Title: DNAJB9, DnaJ homolog subfamily B member 9 in Homo sapiens [Q9UBS3]

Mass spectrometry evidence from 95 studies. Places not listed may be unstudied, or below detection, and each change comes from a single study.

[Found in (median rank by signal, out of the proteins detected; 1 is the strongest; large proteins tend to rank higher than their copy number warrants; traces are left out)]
right atrial appendage	no. 400 of 3900 (1 study)
seminal plasma	no. 190 of 780 (1 study)
alveolar type 2 epithelial cells	no. 370 of 2600 (1 study)
semen	no. 350 of 1800 (1 study)
liver	no. 1300 of 4900 (11 studies, middle half 810 to 2100)
oocytes	no. 870 of 1900 (1 study)
sputum	no. 930 of 1900 (2 studies, 860 to 990)
soleus muscle	no. 1600 of 5800 (1 study)
craniopharyngioma	no. 1300 of 3600 (1 study)
tear fluid	no. 1200 of 2400 (5 studies, 630 to 1900)
sperm	no. 1800 of 5000 (5 studies, 630 to 4000)
pancreatic islets	no. 1900 of 5200 (2 studies, 1500 to 2300)
metastatic pancreatic ductal adenocarcinoma tumor	no. 2600 of 7000 (1 study)
kidney	no. 2500 of 6400 (1 study)
fibroblasts (Homo sapiens with Human betaherpesvirus 5)	no. 2900 of 6900 (1 study)
cartilage chondrocytes	no. 2100 of 3100 (1 study)
hepatocytes	no. 2600 of 4800 (2 studies, 2000 to 3300)
hepatocyte spheroids	no. 2200 of 3200 (1 study)
iPSC-derived cardiomyocytes	no. 3300 of 6500 (3 studies, 2900 to 5700)
testis	no. 3100 of 5700 (1 study)
nasal mucosa	no. 2600 of 4000 (1 study)
exocrine pancreas	no. 3600 of 6700 (1 study)
MRC-5 cells (Homo sapiens with Simian adenovirus Y25 with Severe acute respiratory syndrome coronavirus 2)	no. 3400 of 5900 (1 study)
stem cell-derived islets	no. 3200 of 4700 (1 study)
breast	no. 4000 of 7300 (1 study)
HFFF-TERT fibroblasts (Homo sapiens with human cytomegalovirus)	no. 4300 of 7300 (1 study)
AML cells	no. 3800 of 5700 (1 study)
HFFF-TERT fibroblasts (Homo sapiens with Human betaherpesvirus 5)	no. 4500 of 7800 (1 study)
cholangiocytes	no. 4600 of 7500 (1 study)
intestinal organoid monolayers (Homo sapiens with microbial community)	no. 4300 of 6300 (1 study)
Huh7 cells	no. 4700 of 7600 (5 studies, 3700 to 6300)
Huh7 cells (Homo sapiens with Severe acute respiratory syndrome coronavirus 2)	no. 4700 of 7600 (1 study)
Huh7 cells (Homo sapiens with MERS coronavirus)	no. 4600 of 6900 (1 study)
kidney tubulointerstitium	no. 4600 of 6800 (1 study)
Huh7 cells (Homo sapiens with SARS coronavirus)	no. 4500 of 6500 (1 study)
K562 cells	no. 4700 of 6900 (1 study)
colon organoids	no. 4700 of 6800 (1 study)
embryonic stem cells	no. 4900 of 7200 (1 study)
MCF7 cells	no. 5700 of 8900 (1 study)
SK-MEL-28 cells	no. 6300 of 11000 (1 study)
embryoid bodies	no. 6100 of 8900 (1 study)
Merkel cell carcinoma xenograft tumor (Homo sapiens with Mus musculus)	no. 7400 of 11000 (1 study)

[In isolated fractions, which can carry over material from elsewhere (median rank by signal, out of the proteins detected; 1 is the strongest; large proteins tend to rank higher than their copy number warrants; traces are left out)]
Kelly cells, culture medium	no. 150 of 690 (1 study)
NB-19 cells, culture medium	no. 180 of 750 (1 study)
iPSC-derived cardiomyocytes, culture medium	no. 410 of 1500 (1 study)

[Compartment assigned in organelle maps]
endoplasmic reticulum	MRC-5 cells
golgi apparatus (UniProt gives endoplasmic reticulum)	SGBS adipocytes

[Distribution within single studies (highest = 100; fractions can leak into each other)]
BT-549 cells 100, HCC1569 cells 95, SK-BR-3 cells 69, HCC1187 cells 68, down to HCC1954 cells 43

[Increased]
differentiated polarized monolayers of human ARPE-19 cells; LPS (24 h) vs untreated: 1.6-fold (n=3)
embryoid bodies differentiated from human H9 embryonic stem cells vs human H9 embryonic stem cells; embryoid body differentiation vs undifferentiated stem cells: 1.3-fold (n=3)
embryoid bodies differentiated from human HS980 embryonic stem cells vs human HS980 embryonic stem cells; embryoid body differentiation vs undifferentiated stem cells: 1.6-fold (n=3)
human HCT116 cells with auxin-inducible degron-tagged UPF1; auxin-induced UPF1 depletion (6 h) vs DMSO: 1.7-fold (n=4)
human HCT116 cells with auxin-inducible degron-tagged UPF1; auxin-induced UPF1 depletion (12 h) vs DMSO: 3.1-fold (n=3)
human HCT116 cells with auxin-inducible degron-tagged UPF1; auxin-induced UPF1 depletion (15 h) vs DMSO: 2.1-fold (n=5)
human HCT116 cells with auxin-inducible degron-tagged UPF1; auxin-induced UPF1 depletion (18 h) vs DMSO: 2.1-fold (n=5)
human HCT116 cells with auxin-inducible degron-tagged UPF1; auxin-induced UPF1 depletion (24 h) vs DMSO: 3.7-fold (n=4)
human HEK293 cells; ATP5F1B knockout vs wild type: quantified only in ATP5F1B KO (n=3)
human HEK293T cells; chronic heat stress 39 °C for 4 days vs 37 °C, wild type: 3.1-fold (n=3)
human HEK293T cells; chronic heat stress 39 °C for 1 day vs 37 °C, Hsp90α knockout: 2-fold (n=3)
human HEK293T cells; chronic heat stress 39 °C for 4 days vs 37 °C, Hsp90α knockout: 3-fold (n=3)
human HEK293T cells; chronic heat stress 39 °C for 4 days vs 37 °C, Hsp90β knockout: 2.3-fold (n=3)
human HFF-1 foreskin fibroblasts; HCMV infection (72 h) vs mock, in ZAP knockout cells: quantified only in KO HCMV 72h (n=4)
human HMC3 microglial cells; Torin2 (24 h) vs DMSO: 2-fold (n=3)
human HT-1080 fibrosarcoma cells; elesclomol with CuCl2 vs vehicle (DMSO): 2.9-fold (n=3)
human HT-1080 fibrosarcoma cells; RSL3 vs vehicle (DMSO): 1.3-fold (n=3)
human Huh7 hepatoma cells; 10 mM FAC vs untreated: 2-fold (n=4)
human Huh7 hepatoma cells; 10 mM FAC with copper vs untreated: 1.7-fold (n=4)
human Huh7.5 hepatoma cells transduced with lentivirus; dengue virus 2 infection vs mock, in empty-vector control cells: 5.9-fold (n=5)
proliferative early-passage human IMR90 lung fibroblasts; Inflachromene (5 days) vs untreated: quantified only in Inflachromene (n=3)
human IMR90 lung fibroblasts; 8 uM Bortezomib (4 h) vs untreated, proliferative cells: 1.7-fold (n=4)
human IMR90 lung fibroblasts; 8 uM Bortezomib (4 h) vs untreated, senescent cells: 1.7-fold (n=4)
human induced pluripotent stem cells differentiated into keratinocytes in culture; day 17 of differentiation vs day 0: 2.2-fold (n=5)
human KOLF2.1J iPSCs differentiated into neurons in culture; day 3 of neuronal differentiation vs undifferentiated iPSCs: 5.7-fold (n=5)
human KOLF2.1J iPSCs differentiated into neurons in culture; day 7 of neuronal differentiation vs undifferentiated iPSCs: 4.4-fold (n=5)
human NGN3-inducible iPSC-derived neurons (NGN3m line) differentiated in culture; day 5 vs day 3 of doxycycline-induced NGN3 differentiation: 1.5-fold (n=3)
human Ff-I01 iPSCs differentiated into hepatocyte-like cells in 2D culture; day 7 of differentiation vs day 0 iPSCs: 2.2-fold (n=3)
human Ff-I01 iPSCs differentiated into hepatocyte-like cells in 2D culture; day 9 of differentiation vs day 0 iPSCs: 1.9-fold (n=3)
human Ff-I01 iPSCs differentiated into hepatocyte-like cells in 2D culture; day 11 of differentiation vs day 0 iPSCs: 2.1-fold (n=3)
human Ff-I01 iPSCs differentiated into hepatocyte-like cells in 2D culture; day 13 of differentiation vs day 0 iPSCs: 3.3-fold (n=3); this study has 2 more such comparisons
human KASUMI-10 acute lymphoblastic leukemia cells; triciribine (6 h) vs DMSO (6 h): 1.4-fold (n=4)
culture medium of human kidney PDGFRβ+ mesenchymal cells; TGF-β1 (48 h) vs untreated: 1.4-fold (n=3)
human LNCaP cells grown in charcoal-stripped serum medium; 10 nM R1881 vs ethanol vehicle: 3.1-fold (n=3)
human LNCaP cells; compound T (48 h) vs DMSO: 3.1-fold (n=3)
human MiaPaCa-2 pancreatic cancer cells; FT709 (10 µM, 24 h) vs DMSO: 1.7-fold (n=6)
human MiaPaCa-2 pancreatic cancer cells; WEHI-092 (10 µM, 24 h) vs DMSO: 1.7-fold (n=5)
conditioned medium of immortalized Duchenne muscular dystrophy human myotubes; TGFb1 (20 ng/ml, 5 h) vs untreated, both with SETDB1 knockdown: 3.1-fold (n=3)
human OPM2 multiple myeloma cells; 3 nM carfilzomib (16 h) vs DMSO: 1.4-fold (n=3)
human PaTu-8988T pancreatic cancer cells; 500 nM brequinar (24 h) vs DMSO: 1.3-fold (n=3)
human PaTu-8988T pancreatic cancer cells; 5 uM brequinar (24 h) vs DMSO: 3-fold (n=3)
human PC3 cells; compound T (48 h) vs DMSO: quantified only in PC3 T (n=3)
in vitro differentiated human SGBS adipocytes; 10 µM TBBPA vs DMSO (8 days): 10-fold (n=4)
in vitro differentiated human SGBS adipocytes; 10 µM TCBPA vs DMSO (8 days): 3-fold (n=4)
human SH-SY5Y neuroblastoma cells; differentiation for 10 days vs undifferentiated, wild type: 1.9-fold (n=3)
human SKBR3 cells; 10-fold excess cysteine vs complete medium (24 h): 1.6-fold (n=3)
human SK-MEL-2 melanoma cells; CDS2 knockout vs control sgRNA: 1.6-fold (n=4)
human UM-Chor1 chordoma cells expressing Cas9; TBXT-inhibiting DARPin D4 vs control DARPin E3_5, both with IGFBP3 knockout: 1.6-fold (n=3)

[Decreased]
surgically resected breast tissue from patients with triple-negative breast cancer; triple-negative breast tumor vs matched adjacent non-tumor tissue: 3.6-fold (n=9)
3D spheroids of primary human hepatocytes; serum-free substitute vs fetal bovine serum at seeding, 2 weeks culture: 1.6-fold (n=4)
human Huh7 hepatoma cells; MERS-CoV infection (24 h) vs mock: 1.3-fold (n=3)
human induced pluripotent stem cells 201B7 vs human dermal fibroblasts HDF1388 in culture; iPSC 201B7 vs parental dermal fibroblasts: 2.5-fold (n=3)
liver tissue from patients with hepatocellular carcinoma; hepatocellular carcinoma tumor vs adjacent non-tumor tissue: 2.4-fold (n=124)
liver tissue of hepatocellular carcinoma patients; hepatocellular carcinoma tumor vs matched adjacent non-tumor tissue: 17-fold (n=8)
lung tissue of non-small cell lung cancer patients; lung tumor vs normal tumor-adjacent tissue: 2.9-fold (n=25)

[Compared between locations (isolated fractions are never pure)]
Homo sapiens CD4+ T cells; nucleus vs cytosol, resting cells: 3.2-fold higher (n=3)
Homo sapiens; islets vs exocrine tissue, non-pregnant: 1.9-fold higher (n=6)